Title: C1orf21, Uncharacterized protein C1orf21, Homo sapiens

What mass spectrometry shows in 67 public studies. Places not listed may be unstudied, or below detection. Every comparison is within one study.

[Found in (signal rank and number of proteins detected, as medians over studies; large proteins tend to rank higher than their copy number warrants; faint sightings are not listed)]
colon organoids | no. 3100 of 6800 (1 study)
telencephalic organoids | no. 2900 of 5900 (1 study)
2-cell embryo | no. 2900 of 6100 (1 study)
KCNR cells | no. 3600 of 8700 (1 study)
BeWo b30 cells | no. 2700 of 4000 (1 study)
urothelial cells | no. 3800 of 7500 (1 study)
urothelial cells (Homo sapiens with BK polyomavirus) | no. 3800 of 7500 (1 study)
MCF7 cells | no. 4400 of 8900 (1 study)
N/TERT-1 keratinocytes | no. 4000 of 6900 (1 study)
NCI-H929 cells | no. 4900 of 8500 (1 study)
MEL202 R625G-DEG cells | no. 4900 of 7900 (1 study)
Mast97 cells | no. 5200 of 8700 (1 study)
pericytes (Homo sapiens with Severe acute respiratory syndrome coronavirus 2) | no. 4500 of 6500 (1 study)
SH-SY5Y cells | no. 5400 of 9400 (3 studies, 4000 to 6500)
induced pluripotent stem cells | no. 5000 of 7900 (1 study)
MAST109 cells | no. 5300 of 8700 (1 study)
HFFF-TERT fibroblasts (Homo sapiens with human cytomegalovirus) | no. 4900 of 7300 (1 study)
prefrontal cortex | no. 5300 of 8500 (1 study)
MD55A3 cells | no. 5000 of 7700 (1 study)
cerebral organoids | no. 5200 of 7800 (1 study)
SK-MEL-28 cells | no. 6200 of 11000 (1 study)
valve interstitial cells | no. 5200 of 7600 (1 study)
iPSC-derived neural cells | no. 5700 of 8300 (1 study)
LNCaP cells | no. 5900 of 8800 (1 study)
LS180 cells | no. 6600 of 11000 (1 study)
HT-1080 cells | no. 6000 of 8900 (1 study)
HEK293 cells | no. 6100 of 9200 (3 studies, 4700 to 7500)
iPSC-derived cardiomyocytes | no. 7000 of 11000 (1 study)
1321N1 cells | no. 7000 of 11000 (1 study)
HCT116 cells | no. 7400 of 11000 (1 study)
MDA-MB-468 cells | no. 7400 of 11000 (1 study)
Merkel cell carcinoma xenograft tumor (Homo sapiens with Mus musculus) | no. 7400 of 11000 (1 study)

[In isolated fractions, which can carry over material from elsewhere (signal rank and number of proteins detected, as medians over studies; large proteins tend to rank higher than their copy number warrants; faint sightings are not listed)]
NBL-S cells, plasma membrane | no. 1200 of 4800 (1 study)
neuroblastoma xenograft, plasma membrane | no. 1200 of 4400 (1 study)

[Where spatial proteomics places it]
plasma membrane | U2OS cells, Flp-In 293 cells, fibroblasts, NCI-H322 cells, HEK293 cells, THP-1 cells, iNeurons, A549 cells

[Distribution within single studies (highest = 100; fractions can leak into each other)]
HCC70 cells 100, HCC1954 cells 83, HCC1187 cells 82, MCF7 cells 76, down to SK-BR-3 cells 44
MCF7 cells 100, BT-20 cells 65, HCC1419 cells 60, HCC1143 cells 55, down to T47D cells 24
SUP-B15 cells 100, RPMI-8402 cells 90, NALL-1 cells 85, REH cells 80, down to TANOUE cells 21

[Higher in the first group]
human ASC/TERT1 adipose-derived mesenchymal stem cells carrying an empty vector | osteogenic induction for 14 days vs growth medium (day 0), mock control cells | 1.6-fold (n=3)
10-week cortical organoids differentiated from human induced pluripotent stem cells vs human induced pluripotent stem cells (UCLiOO017-A-1 line) | cortical organoids (IDMA medium) vs undifferentiated iPSCs | 2.1-fold (n=3)
embryoid bodies differentiated from human HS980 embryonic stem cells vs human HS980 embryonic stem cells | embryoid body differentiation vs undifferentiated stem cells | 1.4-fold (n=3)
human hiPSC-derived Ngn2-induced neurons vs human hiPSCs | Ngn2-induced neurons (18 days) vs hiPSCs | 6.3-fold (n=2)
immortalized human KM155C25 skeletal muscle satellite cells | differentiation day 1 (24 h) vs proliferating myoblasts (day -1) | 1.4-fold (n=3)
immortalized human KM155C25 skeletal muscle satellite cells | differentiation day 2 (48 h) vs proliferating myoblasts (day -1) | 1.4-fold (n=3)
human LNCaP cells grown in charcoal-stripped serum medium | 10 nM R1881 vs ethanol vehicle | 4.8-fold (n=3)
human NCI-H1944 lung adenocarcinoma cells | IFN-γ (48 h) vs no IFN-γ, both with PTP4A1 siRNA | 1.3-fold (n=3)
human ReNcell neural stem cells differentiated into neurons | day 3 vs day 0 of neuronal induction, 2D culture | 1.8-fold (n=2)
human ReNcell neural stem cells differentiated into neurons | day 8 vs day 0 of neuronal induction, 2D culture | 2-fold (n=2)
human ReNcell neural stem cells differentiated into neurons | day 18 vs day 0 of neuronal induction, 2D culture | 1.9-fold (n=2)
human ReNcell neural stem cells differentiated into neurons | day 3 vs day 0 of neuronal induction, 3D culture | 1.6-fold (n=2)

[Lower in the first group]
human A549 cells | influenza A virus infection (18 h) vs mock | quantified only in mock (n=3)
human gingival fibroblasts cultured in vitro | HSV-1 infection 36 h vs 0 h | 1.5-fold (n=3)
human HEK293 cells | COX6B1 knockout vs wild type | 1.7-fold (n=3)
human HEK293T cells | chronic heat stress 39 °C for 4 days vs 37 °C, Hsp90α knockout | 1.7-fold (n=3)
small extracellular vesicles from the supernatant of human iPSC-derived astrocytes | JC polyomavirus infection (day 21) vs mock infection | 1.7-fold (n=4)
human Ff-I01 iPSCs differentiated into hepatocyte-like cells in 2D culture | day 13 of differentiation vs day 0 iPSCs | 2.4-fold (n=3)
human Ff-I01 iPSCs differentiated into hepatocyte-like cells in 2D culture | day 21 of differentiation vs day 0 iPSCs | 2.6-fold (n=3)
human LNCaP cells | compound T (48 h) vs DMSO | 1.7-fold (n=3)
human NCI-H660 cells | compound T (48 h) vs DMSO | quantified only in H660 DMSO (n=3)
human NCI-H929 multiple myeloma cells | KANSL2 overexpression vs empty-vector control | 1.6-fold (n=4)
human OMM2.5 uveal melanoma cells expressing Cas9 with a doxycycline-inducible CDS2 sgRNA | doxycycline-induced CDS2 knockout vs DMSO vehicle | 1.9-fold (n=3)
neurons differentiated from human pluripotent stem cells | fragile X syndrome vs control | 1.7-fold (n=4)

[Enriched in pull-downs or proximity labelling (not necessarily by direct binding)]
BirA*-FLAG bait BioID streptavidin pull-downs from human Flp-In T-REx 293 cells | Kir2.1 wild-type BioID vs transmembrane control BioID | quantified only in Kir2.1 WT (n=3)
streptavidin pull-downs from human Flp-In T-REx HEK293 cells expressing BirA* fusion proteins, treated with tetracycline and biotin | EPHB6-BirA*-FLAG pull-down vs YFP-BirA*-FLAG control | quantified only in EPHB6 bait (n=3)
streptavidin pull-downs of biotinylated proteins from human HEK293 cells | TurboID-CFTR WT pull-down vs non-transfected cells | quantified only in TurboID-CFTR WT (n=4)
streptavidin pull-downs of miniTurbo proximity labelling in human Flp-In T-REx 293 cells | LYN-miniTurbo pull-down vs GFP-miniTurbo, both DMSO | 15-fold (n=3)
streptavidin pull-downs from human HEK293 T-REx cells expressing BirA*-FLAG fusions, induced with tetracycline and treated with biotin | EPHA2-BirA*-FLAG BioID vs YFP-BirA*-FLAG control | quantified only in EPHA2 BioID (n=3)

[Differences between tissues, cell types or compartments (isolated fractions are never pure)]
Homo sapiens | primary adipocytes vs stromal vascular fraction | 27-fold higher (n=7)
extracellular vesicles from conditioned medium of human Jurkat cells | 100,000 g pellet vs 10,000 g pellet | 3.1-fold higher (n=3)

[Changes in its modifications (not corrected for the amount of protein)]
S115 phosphorylation (Q9H246): human skin-derived mast cells cultured from skin | SCF (30 min) vs untreated | 3.4-fold lower (n=3)
S115 phosphorylation (Q9H246): human skin-derived mast cells cultured from foreskin tissue | SCF (30 min) vs untreated | 3.4-fold lower (n=3)
S115 phosphorylation (Q9H246): human SW-480 colorectal adenocarcinoma cells | LB-100 (4 µM, 12 h) vs untreated | 1.9-fold lower (n=4)
S93 phosphorylation (Q9H246): human RPE-1 retinal pigment epithelial cells | DYRK1A(WT)-SFB overexpression vs parental | 1.4-fold higher (n=4)
S93 phosphorylation (Q9H246): human RPE-1 retinal pigment epithelial cells | kinase-dead DYRK1A(K188R)-SFB vs wild-type DYRK1A-SFB overexpression | 1.3-fold lower (n=4)
S95 phosphorylation (Q9H246): human cardiac myocytes (HCM) in culture | 10% serum (10 min) vs untreated | 1.6-fold higher (n=4)
S95 phosphorylation (Q9H246): left ventricle myocardium of adult humans | advanced heart failure vs non-failing control | 1.8-fold higher (n=8)
S95 phosphorylation (Q9H246): human MCF7 breast cancer cells | long-term estrogen-deprived (LTED) vs parental, both serum-starved and unstimulated | 5.6-fold lower (n=3)
S95 phosphorylation (Q9H246): human RPE-1 retinal pigment epithelial cells | DYRK1A(WT)-SFB overexpression vs parental | 1.4-fold higher (n=4)
S95 phosphorylation (Q9H246): human RPE-1 retinal pigment epithelial cells | kinase-dead DYRK1A(K188R)-SFB vs wild-type DYRK1A-SFB overexpression | 1.5-fold lower (n=4)